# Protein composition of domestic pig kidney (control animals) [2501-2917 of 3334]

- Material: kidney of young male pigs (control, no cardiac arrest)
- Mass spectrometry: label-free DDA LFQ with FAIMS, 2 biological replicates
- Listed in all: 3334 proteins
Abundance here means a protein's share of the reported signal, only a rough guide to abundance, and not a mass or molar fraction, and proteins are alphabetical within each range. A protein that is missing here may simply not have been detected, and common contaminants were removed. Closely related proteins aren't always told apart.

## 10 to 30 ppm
- A1CF, APOBEC1 complementation factor
- ABHD17B, Abhydrolase domain containing 17B, depalmitoylase
- ACBD3, Acyl-CoA binding domain containing 3
- ACSL3, Acyl-CoA synthetase long chain family member 3
- AGPAT1, 1-acyl-sn-glycerol-3-phosphate acyltransferase
- AIMP2, Aminoacyl tRNA synthase complex-interacting multifunctional protein 2
- AKAP8L, A-kinase anchoring protein 8 like
- ALG2, Alpha-1,3/1,6-mannosyltransferase ALG2
- ALG5, Dolichyl-phosphate beta-glucosyltransferase
- ALYREF, Aly/REF export factor
- ANKRD13A, Ankyrin repeat domain 13A
- ANKS1A, Ankyrin repeat and sterile alpha motif domain containing 1A
- ARFGEF2, ADP ribosylation factor guanine nucleotide exchange factor 2
- ARG2, Arginase
- ARHGAP35, Rho GTPase-activating protein 35
- ARL2, ADP-ribosylation factor-like protein 2
- ARPC5L, Actin-related protein 2/3 complex subunit 5
- ARSK, Arylsulfatase K
- ATL2, Atlastin GTPase 2
- BAIAP2L2, BAR/IMD domain containing adaptor protein 2 like 2
- BCAR1, BCAR1 scaffold protein, Cas family member
- CARM1, Coactivator-associated arginine methyltransferase 1
- CCDC50, Coiled-coil domain containing 50
- CCS, Copper chaperone for superoxide dismutase
- CCZ1, Uncharacterized protein
- CD151, Tetraspanin
- CD36, Glycoprotein IIIb
- CD74, CD74 antigen
- CDK5, Cyclin-dependent kinase 5
- CEACAM1, Carcinoembryonic antigen-related cell adhesion molecule 5 isoform X2
- CELF1, CUGBP Elav-like family member 1
- CES3, Carboxylic ester hydrolase
- CKAP5, Cytoskeleton associated protein 5
- CLPTM1, CLPTM1 regulator of GABA type A receptor forward trafficking
- COX7A2L, Cytochrome c oxidase subunit 7A2 like
- CPSF7, Cleavage and polyadenylation specific factor 7
- CYP27A1, Sterol 26-hydroxylase, mitochondrial
- DBN1, Drebrin 1
- DCAKD, Dephospho-CoA kinase domain containing
- DDX42, RNA helicase
- DHX38, RNA helicase
- DIAPH2, Diaphanous related formin 2
- DNAJB6, J domain-containing protein
- DOCK6, Dedicator of cytokinesis 6
- DRAP1, DR1 associated protein 1
- ECE1, Endothelin-converting enzyme 1
- EDF1, Endothelial differentiation related factor 1
- EIF3F, Eukaryotic translation initiation factor 3 subunit F
- EIF6, Eukaryotic translation initiation factor 6
- ELMOD2, ELMO domain containing 2
- EML3, EMAP like 3
- ENO3, Beta-enolase
- ERGIC3, ERGIC and golgi 3
- EWSR1, EWS RNA binding protein 1
- F1SF13, Cobl domain-containing protein
- F9, Coagulation factor IX
- FAM114A2, Family with sequence similarity 114 member A2
- FAM98A, Family with sequence similarity 98 member A
- FBN1, Fibrillin-1
- FBXO44, Uncharacterized protein
- FIBP, Acidic fibroblast growth factor intracellular-binding protein isoform b
- FXR2, Uncharacterized protein
- GALNT11, Polypeptide N-acetylgalactosaminyltransferase
- GBA2, Non-lysosomal glucosylceramidase
- GIPC1, GIPC PDZ domain containing family member 1
- GRSF1, G-rich RNA sequence binding factor 1
- GSTA4, Glutathione transferase
- HDAC2, Histone deacetylase 2
- HRAS, GTPase HRas isoform 1
- IDO2, Indoleamine 2,3-dioxygenase 2
- IFIT5, Uncharacterized protein
- IGBP1, Uncharacterized protein
- IGFBP7, Insulin like growth factor binding protein 7
- ITGA2, Integrin subunit alpha 2
- ITGA3, Integrin subunit alpha 3
- ITIH3, Inter-alpha-trypsin inhibitor heavy chain 3
- ITPR2, Inositol 1,4,5-trisphosphate receptor
- ITPR3, Inositol 1,4,5-trisphosphate receptor
- LANCL2, LanC like 2
- LBR, 3-beta-hydroxysterol Delta (14)-reductase
- LCN2, Lipocalin 2
- LEMD2, LEM domain nuclear envelope protein 2
- LETMD1, LETM1 domain containing 1
- LGALS1, Galectin-1
- LIMD1, LIM domain-containing protein 1
- LIN7A, Protein lin-7 homolog
- LOC100153094, Glutathione transferase
- LSM3, U6 snRNA-associated Sm-like protein LSm3
- LTF, Lactotransferrin
- MAPKAPK2, Non-specific serine/threonine protein kinase
- MARCKS, Myristoylated alanine rich protein kinase C substrate
- MCAT, Malonyl-CoA-acyl carrier protein transacylase
- MED23, Mediator complex subunit 23
- METAP1, Methionine aminopeptidase
- METTL7A, Methyltransf_11 domain-containing protein
- MGST2, Microsomal glutathione S-transferase 2
- MON2, Protein MON2 homolog
- MPI, Mannose-6-phosphate isomerase
- MRPL1, Uncharacterized protein
- MRPL10, Mitochondrial ribosomal protein L10
- MRPL11, Mitochondrial ribosomal protein L11
- MRPL15, 39S ribosomal protein L15, mitochondrial
- MRPL2, Ribosomal_L2 domain-containing protein
- MRPL23, Uncharacterized protein
- MRPL24, 39S ribosomal protein L24, mitochondrial isoform X1
- MRPL28, 39S ribosomal protein L28, mitochondrial
- MRPL39, Mitochondrial ribosomal protein L39
- MRPL46, 39S ribosomal protein L46, mitochondrial
- MRPS18B, Small ribosomal subunit protein mS40
- MRPS23, Mitochondrial ribosomal protein S23
- MRPS31, 28S ribosomal protein S31, mitochondrial
- MRPS34, Mitochondrial ribosomal protein S34
- MSH2, DNA mismatch repair protein
- MT-ND4, NADH-ubiquinone oxidoreductase chain 4
- MTMR9, Myotubularin related protein 9
- MTR, Methionine synthase
- MTRES1, Mitochondrial transcription rescue factor 1
- MTREX, Exosome RNA helicase MTR4
- MTSS1, MTSS I-BAR domain containing 1
- MTX3, Metaxin
- MX1, Interferon-induced GTP-binding protein Mx1
- MYL9, Myosin regulatory light polypeptide 9
- MYO1E, Myosin IE
- MYO5C, Myosin VC
- MYO7A, Unconventional myosin-VIIa
- NAA10, N-terminal amino-acid N(alpha)-acetyltransferase NatA
- NAA25, N-alpha-acetyltransferase 25, NatB auxiliary subunit
- NDUFA5, Complex I subunit B13
- NDUFAF7, Protein arginine methyltransferase NDUFAF7
- NDUFB8, NADH dehydrogenase [ubiquinone] 1 beta subcomplex subunit 8, mitochondrial
- NECAP1, NECAP endocytosis associated 1
- NEK9, NIMA related kinase 9
- NOL4L, COMM domain-containing protein
- NUDT16, Nudix hydrolase 16
- NUDT21, Cleavage and polyadenylation specificity factor subunit 5
- NUP107, Nuclear pore complex protein
- NUP214, Nucleoporin 214
- OGFR, Opioid growth factor receptor
- OSBPL10, Oxysterol-binding protein
- OSBPL8, Oxysterol-binding protein
- OTULIN, OTU deubiquitinase with linear linkage specificity
- OXNAD1, Oxidoreductase NAD binding domain containing 1
- PAPOLA, Poly(A) polymerase
- PARP4, Poly [ADP-ribose] polymerase
- PCDH1, Protocadherin 1
- PDLIM7, PDZ and LIM domain 7
- PDP1, Pyruvate dehyrogenase phosphatase catalytic subunit 1
- PDZD3, PDZ domain containing 3
- PELO, Protein pelota homolog
- PEX6, Peroxisomal biogenesis factor 6
- PGP, Phosphoglycolate phosphatase
- PHLDB2, Pleckstrin homology like domain family B member 2
- PIP4K2A, Phosphatidylinositol 5-phosphate 4-kinase type-2 alpha
- PITHD1, PITH domain containing 1
- PKN2, Protein kinase N2
- PLCL1, Phosphoinositide phospholipase C
- PLEKHF1, Pleckstrin homology and FYVE domain containing 1
- PLEKHF2, Pleckstrin homology and FYVE domain containing 2
- PLPP1, Phospholipid phosphatase 1
- PML, PML nuclear body scaffold
- POLR2A, DNA-directed RNA polymerase subunit
- POLR2C, DNA-directed RNA polymerase II subunit RPB3
- PPFIBP2, PPFIA binding protein 2
- PPP1CC, Serine/threonine-protein phosphatase
- PPP1R8, Protein phosphatase 1 regulatory subunit 8
- PPP2R5A, Serine/threonine-protein phosphatase 2A 56 kDa regulatory subunit
- PTDSS2, L-serine-phosphatidylethanolamine phosphatidyltransferase
- PTH1R, Parathyroid hormone/parathyroid hormone-related peptide receptor
- PTK7, Uncharacterized protein
- PTPRO, Protein-tyrosine-phosphatase
- PTRH2, Aminoacyl-tRNA hydrolase
- PURB, Purine rich element binding protein B
- QSOX2, Sulfhydryl oxidase
- RAB3GAP2, RAB3 GTPase activating non-catalytic protein subunit 2
- RAB40B, WD repeat domain phosphoinositide-interacting protein 3
- RABGGTA, Geranylgeranyl transferase type-2 subunit alpha
- RABL6, RAB, member RAS oncogene family like 6
- RAE1, mRNA export factor
- RALGAPA2, Ral GTPase activating protein catalytic subunit alpha 2
- RBBP5, RB binding protein 5, histone lysine methyltransferase complex subunit
- RBBP7, RB binding protein 7, chromatin remodeling factor
- RDH14, Retinol dehydrogenase 14
- RINT1, RAD50 interactor 1
- RMDN2, Regulator of microtubule dynamics 2
- RNF170, E3 ubiquitin-protein ligase RNF170
- RPA3, Replication protein A3
- RRAS, RAS related
- S100A10, Protein S100-A10
- SCAMP3, Secretory carrier-associated membrane protein
- SCFD2, Sec1 family domain containing 2
- SDC2, Syndecan
- SDC4, Syndecan-4
- SGSH, N-sulfoglucosamine sulfohydrolase
- SHTN1, Shootin-1
- SIGIRR, Single Ig and TIR domain containing
- SLC12A6, Solute carrier family 12 member 6
- SLC13A2, Solute carrier family 13 member 2
- SLC16A4, Solute carrier family 16 member 4
- SLC22A12, Solute carrier family 22 member 12
- SLC35F6, Solute carrier family 35 member F6
- SLC44A2, Choline transporter-like protein 2
- SLC7A7, Solute carrier family 7 member 7
- SLC7A9, Solute carrier family 7 member 9
- SNU13, Ribonucloprotein
- SORBS1, Sorbin and SH3 domain containing 1
- SRM, Spermidine synthase
- SRRM1, Serine and arginine repetitive matrix 1
- SSBP1, Single-stranded DNA-binding protein
- STAM, Signal transducing adaptor molecule
- STUB1, RING-type E3 ubiquitin transferase
- SUPT16H, FACT complex subunit
- TAP1, Transporter 1, ATP binding cassette subfamily B member
- TAP2, Uncharacterized protein
- TBC1D17, TBC1 domain family member 17
- TBCE, Tubulin-specific chaperone E
- TBL1XR1, F-box-like/WD repeat-containing protein TBL1XR1 isoform 1
- TERB1, NEDD8-activating enzyme E1 regulatory subunit
- TERF2, Telomeric repeat-binding factor 2
- THNSL1, Threonine synthase-like 1
- TMEM68, Transmembrane protein 68
- TMEM9, Transmembrane protein 9
- TMX3, Thioredoxin related transmembrane protein 3
- TNPO3, Transportin 3
- TOM1L1, Target of myb1 like 1 membrane trafficking protein
- TPRKB, TP53RK binding protein
- TRAPPC11, Trafficking protein particle complex 11
- TRMT1, tRNA (guanine(26)-N(2))-dimethyltransferase
- TSC2, TSC complex subunit 2
- TTC37, Tetratricopeptide repeat protein 37 isoform X1
- TTR, Transthyretin
- TUBB4A, Tubulin beta chain
- TUBGCP2, Gamma-tubulin complex component
- UACA, Uveal autoantigen with coiled-coil domains and ankyrin repeats
- UBAP2L, Ubiquitin associated protein 2 like
- UBE2K, E2 ubiquitin-conjugating enzyme
- UBE3A, Ubiquitin-protein ligase E3A
- UBE4A, Ubiquitination factor E4A
- UBE4B, Ubiquitination factor E4B
- UROD, Uroporphyrinogen decarboxylase
- USP15, Ubiquitin carboxyl-terminal hydrolase
- USP40, Ubiquitin specific peptidase 40
- USP47, Deubiquitinating enzyme 47
- VAMP7, Vesicle associated membrane protein 7
- VIPAS39, Spermatogenesis-defective protein 39 homolog
- VPS11, Vacuolar protein sorting-associated protein 11 homolog
- VPS52, Vacuolar protein sorting-associated protein 52 homolog
- VTI1B, Vesicle transport through interaction with t-SNAREs 1B
- VWA1, von Willebrand factor A domain containing 1
- XRN2, 5-3 exoribonuclease
- YARS2, Tyrosine--tRNA ligase
- YIF1A, Protein YIF1
- ZBTB22, Ig-like domain-containing protein
- ZNF512B, Uridine-cytidine kinase
- ZRANB2, Zinc finger Ran-binding domain-containing protein 2

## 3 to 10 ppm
- A0A286ZYQ7, Ig-like domain-containing protein
- A0A5G2QCF0, Trans-Golgi network integral membrane protein 2
- ABCA9, Uncharacterized protein
- ACTN3, Actinin alpha 3
- AGO1, Uncharacterized protein
- AGPAT3, 1-acyl-sn-glycerol-3-phosphate acyltransferase gamma isoform X1
- ALG12, Mannosyltransferase
- APLP2, Amyloid beta precursor like protein 2
- AQR, RNA helicase aquarius
- ARAF, Serine/threonine-protein kinase A-Raf
- ARHGEF10L, Rho guanine nucleotide exchange factor 10 like
- ARMCX3, Armadillo repeat-containing X-linked protein 3
- ARRB1, Arrestin beta 1
- ASMTL, Acetylserotonin O-methyltransferase like
- ATP13A1, Endoplasmic reticulum transmembrane helix translocase
- ATPAF2, ATP synthase mitochondrial F1 complex assembly factor 2
- BAZ1B, Bromodomain adjacent to zinc finger domain 1B
- BRIX1, Brix domain-containing protein 2
- BSPRY, B box and SPRY domain-containing protein isoform 2
- C16H5orf51, Chromosome 16 C5orf51 homolog
- CAB39L, Calcium binding protein 39 like
- CAMK2D, Calcium/calmodulin-dependent protein kinase type II subunit delta
- CAPN5, Calpain 5
- CDH6, Uncharacterized protein
- CERT1, Ceramide transfer protein
- CIAO2A, MIP18 family protein FAM96A isoform a
- CLCNKA, Uncharacterized protein
- CLIC5, Chloride intracellular channel protein
- CNN1, Calponin-1
- COLEC12, Collectin-12
- COMMD3, COMM domain-containing protein 3
- COMMD6, Uncharacterized protein
- COMMD9, COMM domain containing 9
- COPZ1, Coatomer subunit zeta
- CPD, Carboxypeptidase D
- CREB1, cAMP responsive element binding protein 1
- CUL4A, Cullin 4A
- CYP3A22, Cytochrome P450 3A
- DAZAP1, Cold-inducible RNA-binding protein
- DCTN3, Dynactin subunit 3
- DDX23, RNA helicase
- DMD, Dystrophin
- DNAJC7, DnaJ heat shock protein family (Hsp40) member C7
- DRG1, Developmentally regulated GTP binding protein 1
- ECSIT, ECSIT signaling integrator
- EMD, Emerin
- ENPP3, Ectonucleotide pyrophosphatase/phosphodiesterase 3
- ERLEC1, Endoplasmic reticulum lectin 1
- ETNPPL, Ethanolamine-phosphate phospho-lyase
- FAAH, Fatty-acid amide hydrolase 1
- FABP1, Fatty acid-binding protein, liver
- FEN1, Flap endonuclease 1
- FLAD1, FAD synthase
- FMNL3, Formin like 3
- FNBP1, Formin binding protein 1
- FPGT, Fucose-1-phosphate guanylyltransferase
- FUBP3, Uncharacterized protein
- FUNDC1, FUN14 domain containing 1
- GADD45GIP1, 39S ribosomal protein L59, mitochondrial
- GALT, Galactose-1-phosphate uridylyltransferase
- GOLPH3, Golgi phosphoprotein 3
- GOSR2, Uncharacterized protein
- GRPEL1, GrpE protein homolog
- GSK3B, Glycogen synthase kinase-3 beta
- HDGFL3, PWWP domain-containing protein
- HERC2, HECT-type E3 ubiquitin transferase
- HERC4, HECT domain-containing protein
- INTS3, Integrator complex subunit 3
- KDM1A, Lysine-specific histone demethylase
- LOC100521447, Serine/threonine-protein kinase Sgk3
- LOC100526209, Ribonucleoprotein PTB-binding 1
- LOC102162486, LUC7 like 2, pre-mRNA splicing factor
- MAP1LC3B, Uncharacterized protein
- MICALL1, MICAL like 1
- MINK1, Misshapen like kinase 1
- MOB1A, MOB kinase activator 1A
- MOV10, RNA helicase
- MRC2, Mannose receptor C type 2
- MRPL16, 39S ribosomal protein L16, mitochondrial
- MRPL33, 39S ribosomal protein L33, mitochondrial
- MRPL45, Mitochondrial ribosomal protein L45
- MRPL58, Mitochondrial ribosomal protein L58
- MRPS16, 28S ribosomal protein S16, mitochondrial
- MRPS2, Mitochondrial ribosomal protein S2
- MRPS28, 28S ribosomal protein S28, mitochondrial
- MX2, Interferon-induced GTP-binding protein Mx2
- NBAS, NBAS subunit of NRZ tethering complex
- NDUFAF1, Complex I intermediate-associated protein 30, mitochondrial
- NDUFB7, Complex I-B18
- NECAP2, Adaptin ear-binding coat-associated protein 2 isoform 1
- NELFB, Negative elongation factor complex member B
- NRDC, Nardilysin convertase
- NUP43, Nucleoporin 43
- NUP54, Nucleoporin 54
- NUP88, Nucleoporin 88
- NUP98, Nuclear pore complex protein Nup98-Nup96
- OGA, O-GlcNAcase
- PARS2, Prolyl-tRNA synthetase
- PCMTD1, Protein-L-isoaspartate (D-aspartate) O-methyltransferase domain containing 1
- PEX5, Peroxisomal targeting signal 1 receptor
- PGAP1, GPI inositol-deacylase
- PI4K2A, Phosphatidylinositol 4-kinase type 2
- PIGS, Phosphatidylinositol glycan anchor biosynthesis class S
- PIK3C2A, Phosphatidylinositol-4-phosphate 3-kinase
- PKN1, Protein kinase C
- PNN, Pinin
- POSTN, Periostin
- PPM1G, Protein phosphatase, Mg2+/Mn2+ dependent 1G
- PRKAR2B, Protein kinase cAMP-dependent type II regulatory subunit beta
- PSAP, Prosaposin
- PTPRG, Protein-tyrosine-phosphatase
- RAB22A, RAB22A, member RAS oncogene family
- RAB29, Ras-related protein Rab
- RAD23B, UV excision repair protein RAD23
- RANBP10, RAN binding protein 10
- RANBP3, RAN binding protein 3
- RASIP1, Ras interacting protein 1
- RCN1, Reticulocalbin-1
- RIPK3, Receptor-interacting serine/threonine kinase 3
- RPA2, Replication protein A2
- RPS6KA5, Ribosomal protein S6 kinase
- RRM2B, Ribonucleotide reductase regulatory TP53 inducible subunit M2B
- RUFY3, RUN and FYVE domain containing 3
- SEL1L, SEL1L adaptor subunit of ERAD E3 ubiquitin ligase
- SEPTIN10, Septin
- SEPTIN4, Septin
- SH3GL2, SH3 domain containing GRB2 like 2, endophilin A1
- SIRT5, NAD-dependent protein deacylase sirtuin-5, mitochondrial
- SKP1, S-phase kinase-associated protein 1
- SLC12A9, Solute carrier family 12 member 9
- SLC16A7, Monocarboxylate transporter 2
- SLC27A5, Solute carrier family 27 member 5
- SLC2A5, Fructose transporter
- SLC30A9, Solute carrier family 30 member 9
- SLC35B2, Solute carrier family 35 member B2
- SMAP2, Small ArfGAP2
- SMARCE1, SWI/SNF related, matrix associated, actin dependent regulator of chromatin, subfamily e, member 1
- SNRPF, Sm protein F
- SPG7, SPG7 matrix AAA peptidase subunit, paraplegin
- STAMBP, STAM binding protein
- SUMO1, Small ubiquitin-related modifier 1
- SUN1, Sad1 and UNC84 domain containing 1
- SYNGR2, Synaptogyrin
- TAMM41, Phosphatidate cytidylyltransferase, mitochondrial
- TBC1D10A, TBC1 domain family member 10A
- TBC1D15, TBC1 domain family member 15
- TBCA, Tubulin-specific chaperone A
- TDP2, Tyrosyl-DNA phosphodiesterase 2
- THBS4, Thrombospondin 4
- THOC5, THO complex 5
- THUMPD1, THUMP domain containing 1
- TMEM11, Transmembrane protein 11
- TMEM30A, Cell cycle control protein
- TMIGD1, Transmembrane and immunoglobulin domain containing 1
- TNS3, Tensin 3
- TRAPPC8, Trafficking protein particle complex 8
- UBE2H, Ubiquitin conjugating enzyme E2 H
- UBTF, Uncharacterized protein
- UCHL5, Ubiquitin carboxyl-terminal hydrolase isozyme L5
- VPS13A, Vacuolar protein sorting 13 homolog A
- WASHC3, Coiled-coil domain-containing protein 53
- ZBTB20, Zinc finger and BTB domain containing 20
- ZNF326, Uncharacterized protein